Drosophila melanogaster ORY (Occludin-Related Y)

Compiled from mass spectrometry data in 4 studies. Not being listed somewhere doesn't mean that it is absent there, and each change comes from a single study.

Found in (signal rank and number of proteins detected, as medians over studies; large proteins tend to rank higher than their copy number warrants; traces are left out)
- testis  no. 890 of 5700 (1 study)

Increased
- salm knockdown vs wild type [indirect flight muscles of adult Drosophila melanogaster]: 3× (n=2)
- heterozygous atg2 mutation vs mtDNA mutator alone [whole third instar Drosophila melanogaster larvae]: 1.6× (n=4)
- heterozygous dilp1 mutation vs mtDNA mutator alone [whole third instar Drosophila melanogaster larvae]: 1.7× (n=4)

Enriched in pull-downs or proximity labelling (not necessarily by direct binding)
- Cmb:GFP with GFP nanobody-TurboID vs flies without Cmb:GFP [streptavidin pull-downs from testes lysates of Drosophila expressing GFP nanobody-TurboID]: quantified only in Cmb:GFP (n=3)

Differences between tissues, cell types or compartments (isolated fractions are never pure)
- jump muscle vs flight muscle [Drosophila melanogaster]: 2.1× higher (n=2)